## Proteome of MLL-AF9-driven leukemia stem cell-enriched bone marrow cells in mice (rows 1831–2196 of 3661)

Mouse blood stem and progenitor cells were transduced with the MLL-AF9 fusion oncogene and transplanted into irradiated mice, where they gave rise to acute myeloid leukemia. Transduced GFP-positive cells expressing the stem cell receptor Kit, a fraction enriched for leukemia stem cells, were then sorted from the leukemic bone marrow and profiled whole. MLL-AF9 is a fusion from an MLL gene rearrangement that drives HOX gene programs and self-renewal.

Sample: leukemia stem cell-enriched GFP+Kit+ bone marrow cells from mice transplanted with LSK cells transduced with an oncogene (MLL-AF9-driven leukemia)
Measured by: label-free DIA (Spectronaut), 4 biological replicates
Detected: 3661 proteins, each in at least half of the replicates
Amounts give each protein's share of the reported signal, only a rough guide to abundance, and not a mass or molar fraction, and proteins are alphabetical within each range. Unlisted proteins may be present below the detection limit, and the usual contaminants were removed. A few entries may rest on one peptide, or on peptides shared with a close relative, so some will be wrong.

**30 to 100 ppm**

| gene | protein name |
| --- | --- |
| Aak1 | AP2-associated protein kinase 1 |
| Abcd1 | ATP-binding cassette sub-family D member 1 |
| Abr | Active breakpoint cluster region-related protein |
| Acap1 | Arf-GAP with coiled-coil, ANK repeat and PH domain-containing protein 1 |
| Acap2 | Arf-GAP with coiled-coil, ANK repeat and PH domain-containing protein 2 |
| Acat2 | Acetyl-CoA acetyltransferase, cytosolic |
| Acbd3 | Golgi resident protein GCP60 |
| Acot8 | Acyl-coenzyme A thioesterase 8 |
| Acp6 | Lysophosphatidic acid phosphatase type 6 |
| Acsl5 | Long-chain-fatty-acid--CoA ligase 5 |
| Actr10 | Actin-related protein 10 |
| Actr1a | Alpha-centractin |
| Adnp | Activity-dependent neuroprotector homeobox protein |
| Agfg1 | Arf-GAP domain and FG repeat-containing protein 1 |
| Agpat5 | 1-acyl-sn-glycerol-3-phosphate acyltransferase epsilon |
| Ak6 | Adenylate kinase isoenzyme 6 |
| Akr1a1 | Aldo-keto reductase family 1 member A1 |
| Aldh18a1 | Delta-1-pyrroline-5-carboxylate synthase |
| Alkbh3 | Alpha-ketoglutarate-dependent dioxygenase alkB homolog 3 |
| Alox5 | Polyunsaturated fatty acid 5-lipoxygenase |
| Anln | Anillin |
| Anxa4 | Annexin A4 |
| Apoo | MICOS complex subunit Mic26 |
| Apool | MICOS complex subunit Mic27 |
| Arfgef1 | Brefeldin A-inhibited guanine nucleotide-exchange protein 1 |
| Arl8b | ADP-ribosylation factor-like protein 8B |
| Armt1 | Damage-control phosphatase ARMT1 |
| Atad3a | ATPase family AAA domain-containing protein 3A |
| Atg5 | Autophagy protein 5 |
| Atp1b3 | Sodium/potassium-transporting ATPase subunit beta-3 |
| Atp6v1d | V-type proton ATPase subunit D |
| Atxn10 | Ataxin-10 |
| Aurkb | Aurora kinase B |
| B4galt1 | Beta-1,4-galactosyltransferase 1 |
| Bacc1 | BPTF-associated chromatin complex component 1 |
| Bcas2 | Pre-mRNA-splicing factor SPF27 |
| Bola1 | BolA-like protein 1 |
| Brox | BRO1 domain-containing protein BROX |
| Bsg | Basigin |
| Cacybp | Calcyclin-binding protein |
| Cbfb | Core-binding factor subunit beta |
| Cc2d1b | Coiled-coil and C2 domain-containing protein 1B |
| Ccdc12 | Coiled-coil domain-containing protein 12 |
| Ccdc93 | Coiled-coil domain-containing protein 93 |
| Ccna2 | Cyclin-A2 |
| Cd2bp2 | CD2 antigen cytoplasmic tail-binding protein 2 |
| Cd68 | Macrosialin |
| Cdca8 | Borealin |
| Cdk2ap1/Cdk2ap2 | Cyclin-dependent kinase 2-associated protein 1 |
| Cdk5 | Cyclin-dependent kinase 5 |
| Cdk5rap3 | CDK5 regulatory subunit-associated protein 3 |
| Cdkn1b | Cyclin-dependent kinase inhibitor 1B |
| Cep43 | Centrosomal protein 43 |
| Cers2 | Ceramide synthase 2 |
| Chaf1b | Chromatin assembly factor 1 subunit B |
| Chchd4 | Mitochondrial intermembrane space import and assembly protein 40 |
| Chd8 | Chromodomain-helicase-DNA-binding protein 8 |
| Chlsn | Cholesin |
| Cisd2 | CDGSH iron-sulfur domain-containing protein 2 |
| Ckb | Creatine kinase B-type |
| Clns1a | Methylosome subunit pICln |
| Clpp | ATP-dependent Clp protease proteolytic subunit, mitochondrial |
| Cmas | N-acylneuraminate cytidylyltransferase |
| Cmpk2 | UMP-CMP kinase 2, mitochondrial |
| Cnot11 | CCR4-NOT transcription complex subunit 11 |
| Coa3 | Cytochrome c oxidase assembly factor 3 homolog, mitochondrial |
| Cope | Coatomer subunit epsilon |
| Cops2 | COP9 signalosome complex subunit 2 |
| Cops8 | COP9 signalosome complex subunit 8 |
| Creld2 | Protein disulfide isomerase Creld2 |
| Crlf3 | Cytokine receptor-like factor 3 |
| Crnkl1 | Crooked neck-like protein 1 |
| Csnk1a1 | Casein kinase I isoform alpha |
| Cstf3 | Cleavage stimulation factor subunit 3 |
| Ctps2 | CTP synthase 2 |
| Cyb5b | Cytochrome b5 type B |
| Cyb5r3 | NADH-cytochrome b5 reductase 3 |
| Cybc1 | Cytochrome b-245 chaperone 1 |
| Dctn1 | Dynactin subunit 1 |
| Dcun1d1 | DCN1-like protein 1 |
| Ddt | D-dopachrome decarboxylase |
| Dennd10 | DENN domain-containing protein 10 |
| Dgkz | Diacylglycerol kinase zeta |
| Dhx29 | ATP-dependent RNA helicase DHX29 |
| Dnpep | Aspartyl aminopeptidase |
| Dock11 | Dedicator of cytokinesis protein 11 |
| Dpp9 | Dipeptidyl peptidase 9 |
| Drap1 | Dr1-associated corepressor |
| Drg2 | Developmentally-regulated GTP-binding protein 2 |
| Dtd1 | D-aminoacyl-tRNA deacylase 1 |
| Dynll1 | Dynein light chain 1, cytoplasmic |
| Edc4 | Enhancer of mRNA-decapping protein 4 |
| Eed | Polycomb protein EED |
| Eif4ebp1 | Eukaryotic translation initiation factor 4E-binding protein 1 |
| Elf1 | ETS-related transcription factor Elf-1 |
| Emc1 | ER membrane protein complex subunit 1 |
| Emg1 | Ribosomal RNA small subunit methyltransferase NEP1 |
| Eml3 | Echinoderm microtubule-associated protein-like 3 |
| Epb41 | Protein 4.1 |
| Eps15l1 | Epidermal growth factor receptor substrate 15-like 1 |
| Exosc6 | Exosome complex component MTR3 |
| Exosc9 | Exosome complex component RRP45 |
| Fam117a | Protein FAM117A |
| Fam32a | Protein FAM32A |
| Fcgr2 | Low affinity immunoglobulin gamma Fc region receptor II |
| Fdxr | NADPH:adrenodoxin oxidoreductase, mitochondrial |
| Fhip2a | FHF complex subunit HOOK interacting protein 2A |
| Fip1l1 | Pre-mRNA 3'-end-processing factor FIP1 |
| Fli1 | Friend leukemia integration 1 transcription factor |
| Fmnl2 | Formin-like protein 2 |
| Fmo5 | Flavin-containing monooxygenase 5 |
| Fmr1 | Fragile X messenger ribonucleoprotein 1 |
| Fnbp1l | Formin-binding protein 1-like |
| Gabpa | GA-binding protein alpha chain |
| Galk1 | Galactokinase |
| Galns | N-acetylgalactosamine-6-sulfatase |
| Gatd3 | Glutamine amidotransferase-like class 1 domain-containing protein 3, mitochondrial |
| Get3 | ATPase GET3 |
| Glg1 | Golgi apparatus protein 1 |
| Gls | Glutaminase kidney isoform, mitochondrial |
| Gmfb | Glia maturation factor beta |
| Gnaq | Guanine nucleotide-binding protein G(q) subunit alpha |
| Golga7 | Golgin subfamily A member 7 |
| Gosr2 | Golgi SNAP receptor complex member 2 |
| Gpatch11 | G patch domain-containing protein 11 |
| Gramd2b | GRAM domain-containing protein 2B |
| Grip1 | Glutamate receptor-interacting protein 1 |
| Gsk3a | Glycogen synthase kinase-3 alpha |
| Gtpbp1 | GTP-binding protein 1 |
| Gtpbp4 | GTP-binding protein 4 |
| Haus1 | HAUS augmin-like complex subunit 1 |
| Hdac2 | Histone deacetylase 2 |
| Hdac6 | Protein deacetylase HDAC6 |
| Hdgfl2 | Hepatoma-derived growth factor-related protein 2 |
| Hibadh | 3-hydroxyisobutyrate dehydrogenase, mitochondrial |
| Hibch | 3-hydroxyisobutyryl-CoA hydrolase, mitochondrial |
| Hint2 | Adenosine 5'-monophosphoramidase HINT2 |
| Hmbs | Porphobilinogen deaminase |
| Htatip2 | Protein HTATIP2 |
| Ifitm2 | Interferon-induced transmembrane protein 2 |
| Igbp1 | Immunoglobulin-binding protein 1 |
| Igf2bp3 | Insulin-like growth factor 2 mRNA-binding protein 3 |
| Ilf2 | Interleukin enhancer-binding factor 2 |
| Ilkap | Integrin-linked kinase-associated serine/threonine phosphatase 2C |
| Inpp1 | Inositol polyphosphate 1-phosphatase |
| Irf2bp1 | Interferon regulatory factor 2-binding protein 1 |
| Isy1 | Pre-mRNA-splicing factor ISY1 homolog |
| Itih2 | Inter-alpha-trypsin inhibitor heavy chain H2 |
| Iws1 | Protein IWS1 homolog |
| Kcns2 | Delayed-rectifier potassium channel regulatory subunit KCNS2 |
| Kctd12 | BTB/POZ domain-containing protein KCTD12 |
| Kdm3b | Lysine-specific demethylase 3B |
| Kgd4 | Alpha-ketoglutarate dehydrogenase component 4 |
| Kif11 | Kinesin-like protein KIF11 |
| Lap3 | Cytosol aminopeptidase |
| Lnpep | Leucyl-cystinyl aminopeptidase |
| Lrp1 | Prolow-density lipoprotein receptor-related protein 1 |
| Lrpprc | Leucine-rich PPR motif-containing protein, mitochondrial |
| Lrrfip2 | Leucine-rich repeat flightless-interacting protein 2 |
| LRWD1 | Leucine-rich repeat and WD repeat-containing protein 1 |
| Lsm14a | Protein LSM14 homolog A |
| Lsm2 | U6 snRNA-associated Sm-like protein LSm2 |
| Luc7l | Putative RNA-binding protein Luc7-like 1 |
| Lyar | Cell growth-regulating nucleolar protein |
| Lzic | Protein LZIC |
| Maea | E3 ubiquitin-protein transferase MAEA |
| Man2a1 | Alpha-mannosidase 2 |
| Man2b2 | Epididymis-specific alpha-mannosidase |
| Man2c1 | Alpha-mannosidase 2C1 |
| Map1lc3a/Map1lc3b | Microtubule-associated protein 1 light chain 3 alpha |
| Map1s | Microtubule-associated protein 1S |
| Map2k2 | Dual specificity mitogen-activated protein kinase kinase 2 |
| Map2k3 | Dual specificity mitogen-activated protein kinase kinase 3 |
| Mbnl3 | Muscleblind-like protein 3 |
| Mcts1 | Malignant T-cell-amplified sequence 1 |
| Mdc1 | Mediator of DNA damage checkpoint protein 1 |
| Mef2c | Myocyte-specific enhancer factor 2C |
| Metap1 | Methionine aminopeptidase 1 |
| Mfsd10 | Major facilitator superfamily domain-containing protein 10 |
| Mrps2 | Small ribosomal subunit protein uS2m |
| Mrps5 | Small ribosomal subunit protein uS5m |
| Ms4a3 | Membrane-spanning 4-domains subfamily A member 3 |
| Mtap | S-methyl-5'-thioadenosine phosphorylase |
| Mtm1 | Myotubularin |
| Myb | Transcriptional activator Myb |
| Myo5a | Unconventional myosin-Va |
| Myo9b | Unconventional myosin-IXb |
| Nadk | NAD kinase |
| Nat2 | Arylamine N-acetyltransferase 2 |
| Nbeal2 | Neurobeachin-like protein 2 |
| Nckap1 | Nck-associated protein 1 |
| Ncoa5 | Nuclear receptor coactivator 5 |
| Ncstn | Nicastrin |
| Ndrg1 | Protein NDRG1 |
| Ndufa12 | NADH dehydrogenase [ubiquinone] 1 alpha subcomplex subunit 12 |
| Ndufa13 | NADH dehydrogenase [ubiquinone] 1 alpha subcomplex subunit 13 |
| Ndufa5 | NADH dehydrogenase [ubiquinone] 1 alpha subcomplex subunit 5 |
| Ndufa8 | NADH dehydrogenase [ubiquinone] 1 alpha subcomplex subunit 8 |
| Ndufb10 | NADH dehydrogenase [ubiquinone] 1 beta subcomplex subunit 10 |
| Ndufb5 | NADH dehydrogenase [ubiquinone] 1 beta subcomplex subunit 5, mitochondrial |
| Ndufb9 | NADH dehydrogenase [ubiquinone] 1 beta subcomplex subunit 9 |
| Ndufs6 | NADH dehydrogenase [ubiquinone] iron-sulfur protein 6, mitochondrial |
| Ndufs7 | NADH dehydrogenase [ubiquinone] iron-sulfur protein 7, mitochondrial |
| Ndufs8 | NADH dehydrogenase [ubiquinone] iron-sulfur protein 8, mitochondrial |
| Ndufv2 | NADH dehydrogenase [ubiquinone] flavoprotein 2, mitochondrial |
| Necap2 | Adaptin ear-binding coat-associated protein 2 |
| Nek9 | Serine/threonine-protein kinase Nek9 |
| Nelfe | Negative elongation factor E |
| Nfatc2ip | NFATC2-interacting protein |
| Nfyb | Nuclear transcription factor Y subunit beta |
| Nhp2 | H/ACA ribonucleoprotein complex subunit 2 |
| Nhsl2 | NHS-like protein 2 |
| Nipsnap3b | Protein NipSnap homolog 3B |
| Nploc4 | Nuclear protein localization protein 4 homolog |
| Nqo2 | Ribosyldihydronicotinamide dehydrogenase [quinone] |
| Nrm | Nurim |
| Nudt3 | Diphosphoinositol polyphosphate phosphohydrolase 1 |
| Nufip2 | FMR1-interacting protein NUFIP2 |
| Nup133 | Nuclear pore complex protein Nup133 |
| Nup58 | Nucleoporin p58/p45 |
| Oat | Ornithine aminotransferase, mitochondrial |
| Ogfrl1 | Opioid growth factor receptor-like protein 1 |
| Ogt | UDP-N-acetylglucosamine--peptide N-acetylglucosaminyltransferase 110 kDa subunit |
| Osgep | tRNA N6-adenosine threonylcarbamoyltransferase |
| Paox | Peroxisomal N(1)-acetyl-spermine/spermidine oxidase |
| Pcp4l1 | Purkinje cell protein 4-like protein 1 |
| Pctp | Phosphatidylcholine transfer protein |
| Pcyox1l | Prenylcysteine oxidase 1-like |
| Pcyt2 | Ethanolamine-phosphate cytidylyltransferase |
| Pdcd4 | Programmed cell death protein 4 |
| Pdcd6 | Programmed cell death protein 6 |
| Pdxk | Pyridoxal kinase |
| Pfkl | ATP-dependent 6-phosphofructokinase, liver type |
| Pfkp | ATP-dependent 6-phosphofructokinase, platelet type |
| Pgm3 | Phosphoacetylglucosamine mutase |
| Phf10 | PHD finger protein 10 |
| Phgdh | D-3-phosphoglycerate dehydrogenase |
| Phkb | Phosphorylase b kinase regulatory subunit beta |
| Phpt1 | 14 kDa phosphohistidine phosphatase |
| Pik3ap1 | Phosphoinositide 3-kinase adapter protein 1 |
| Pitpnb | Phosphatidylinositol transfer protein beta isoform |
| Pla2g4a | Cytosolic phospholipase A2 |
| Plekhf2 | Pleckstrin homology domain-containing family F member 2 |
| Pmpcb | Mitochondrial-processing peptidase subunit beta |
| Poc1a | POC1 centriolar protein homolog A |
| Pola1 | DNA polymerase alpha catalytic subunit |
| Pold2 | DNA polymerase delta subunit 2 |
| Ppil1 | Peptidyl-prolyl cis-trans isomerase-like 1 |
| Ppil2 | RING-type E3 ubiquitin-protein ligase PPIL2 |
| Ppil4 | Peptidyl-prolyl cis-trans isomerase-like 4 |
| Ppm1a | Protein phosphatase 1A |
| Ppme1 | Protein phosphatase methylesterase 1 |
| Ppp1r21 | Protein phosphatase 1 regulatory subunit 21 |
| Ppp1r7 | Protein phosphatase 1 regulatory subunit 7 |
| Ppp2r1b | Serine/threonine-protein phosphatase 2A 65 kDa regulatory subunit A beta isoform |
| Ppp2r5a | Serine/threonine-protein phosphatase 2A 56 kDa regulatory subunit alpha isoform |
| Ppp4c | Serine/threonine-protein phosphatase 4 catalytic subunit |
| Prmt1 | Protein arginine N-methyltransferase 1 |
| Prorsd1 | Prolyl-tRNA synthetase associated domain-containing protein 1 |
| Psip1 | PC4 and SFRS1-interacting protein |
| Psmb3 | Proteasome subunit beta type-3 |
| Psph | Phosphoserine phosphatase |
| Ptpn1 | Tyrosine-protein phosphatase non-receptor type 1 |
| Pycard | Apoptosis-associated speck-like protein containing a CARD |
| Pzp | Pregnancy zone protein |
| Rab21 | Ras-related protein Rab-21 |
| Rab24 | Ras-related protein Rab-24 |
| Rab31 | Ras-related protein Rab-31 |
| Rab3d | Ras-related protein Rab-3D |
| Rab3gap2 | Rab3 GTPase-activating protein non-catalytic subunit |
| Rabep2 | Rab GTPase-binding effector protein 2 |
| Rabif | Guanine nucleotide exchange factor MSS4 |
| Rad21 | Double-strand-break repair protein rad21 homolog |
| Rad23a | UV excision repair protein RAD23 homolog A |
| Rap1b | Ras-related protein Rap-1b |
| Rasgrp2 | RAS guanyl-releasing protein 2 |
| Rbbp5 | Retinoblastoma-binding protein 5 |
| Rbks | Ribokinase |
| Rbm10 | RNA-binding protein 10 |
| Rbmxl1 | RNA binding motif protein, X-linked-like-1 |
| Rexo2 | Oligoribonuclease, mitochondrial |
| Rfc3 | Replication factor C subunit 3 |
| Rflnb | Refilin-B |
| Riox2 | Ribosomal oxygenase 2 |
| Rnmt | mRNA cap guanine-N(7) methyltransferase |
| Rpa3 | Replication protein A 14 kDa subunit |
| Sacs | Sacsin |
| Samhd1 | Deoxynucleoside triphosphate triphosphohydrolase SAMHD1 |
| Sart1 | U4/U6.U5 tri-snRNP-associated protein 1 |
| Sbds | Ribosome maturation protein SBDS |
| Sec23b | Protein transport protein Sec23B |
| Sec62 | Translocation protein SEC62 |
| Septin11 | Septin-11 |
| Septin6 | Septin-6 |
| Sh3gl1 | Endophilin-A2 |
| Skic8 | Superkiller complex protein 8 |
| Slc25a10 | Mitochondrial dicarboxylate carrier |
| Slc25a12 | Electrogenic aspartate/glutamate antiporter SLC25A12, mitochondrial |
| Slc35b2 | Adenosine 3'-phospho 5'-phosphosulfate transporter 1 |
| Smarcal1 | SWI/SNF-related matrix-associated actin-dependent regulator of chromatin subfamily A-like protein 1 |
| Smc6 | Structural maintenance of chromosomes protein 6 |
| Smg1 | Serine/threonine-protein kinase SMG1 |
| Snrnp40 | U5 small nuclear ribonucleoprotein 40 kDa protein |
| Snrpf | Small nuclear ribonucleoprotein F |
| Soat1 | Sterol O-acyltransferase 1 |
| Sord | Sorbitol dehydrogenase |
| Sort1 | Sortilin |
| Spcs1 | Signal peptidase complex subunit 1 |
| Spg21 | Maspardin |
| Spin1 | Spindlin-1 |
| Sptlc1 | Serine palmitoyltransferase 1 |
| Srpk2 | SRSF protein kinase 2 |
| Srrm1 | Serine/arginine repetitive matrix protein 1 |
| Stk24 | Serine/threonine-protein kinase 24 |
| Strn | Striatin |
| Suclg1 | Succinate--CoA ligase [ADP/GDP-forming] subunit alpha, mitochondrial |
| Sypl1 | Synaptophysin-like protein 1 |
| Sytl4 | Synaptotagmin-like protein 4 |
| Tbc1d15 | TBC1 domain family member 15 |
| Tbc1d2b | TBC1 domain family member 2B |
| Tbl3 | Transducin beta-like protein 3 |
| Tfrc | Transferrin receptor protein 1 |
| Tgm2 | Protein-glutamine gamma-glutamyltransferase 2 |
| Tial1 | Nucleolysin TIAR |
| Tktl2 | Transketolase-like protein 2 |
| Tle3 | Transducin-like enhancer protein 3 |
| Tm9sf3 | Transmembrane 9 superfamily member 3 |
| Tmed2 | Transmembrane emp24 domain-containing protein 2 |
| Tmem230 | Transmembrane protein 230 |
| Tmem30a | Cell cycle control protein 50A |
| Tnnt3 | Troponin T, fast skeletal muscle |
| Toe1 | Target of EGR1 protein 1 |
| Tomm40 | Mitochondrial import receptor subunit TOM40 homolog |
| Tpm2 | Tropomyosin beta chain |
| Tpp1 | Tripeptidyl-peptidase 1 |
| Tpx2 | Targeting protein for Xklp2 |
| Trappc3 | Trafficking protein particle complex subunit 3 |
| Trim25 | E3 ubiquitin/ISG15 ligase TRIM25 |
| Triobp | TRIO and F-actin-binding protein |
| Trmt6 | tRNA (adenine(58)-N(1))-methyltransferase non-catalytic subunit TRM6 |
| Tubb3 | Tubulin beta-3 chain |
| Tubb6 | Tubulin beta-6 chain |
| Tubg1/Tubg2 | Tubulin gamma-1 chain |
| Tyms | Thymidylate synthase |
| Uap1 | UDP-N-acetylhexosamine pyrophosphorylase |
| Uba5 | Ubiquitin-like modifier-activating enzyme 5 |
| Ube2c | Ubiquitin-conjugating enzyme E2 C |
| Uchl3 | Ubiquitin carboxyl-terminal hydrolase isozyme L3 |
| Uqcrq | Cytochrome b-c1 complex subunit 8 |
| Usp3 | Ubiquitin carboxyl-terminal hydrolase 3 |
| Vamp3 | Vesicle-associated membrane protein 3 |
| Vps16 | Vacuolar protein sorting-associated protein 16 homolog |
| Vps25 | Vacuolar protein-sorting-associated protein 25 |
| Vta1 | Vacuolar protein sorting-associated protein VTA1 homolog |
| Wdr82 | WD repeat-containing protein 82 |
| Wnk1 | Serine/threonine-protein kinase WNK1 |
| Xkr5 | XK-related protein 5 |
| Xrcc1 | DNA repair protein XRCC1 |
| Ylpm1 | YLP motif-containing protein 1 |
| Ythdf2 | YTH domain-containing family protein 2 |
| Zc3hc1 | Zinc finger C3HC-type protein 1 |
| Zcchc8 | Zinc finger CCHC domain-containing protein 8 |
| Zdbf2 | DBF4-type zinc finger-containing protein 2 homolog |
| Zmpste24 | CAAX prenyl protease 1 homolog |
| Znf593 | Zinc finger protein 593 |
| Zranb2 | Zinc finger Ran-binding domain-containing protein 2 |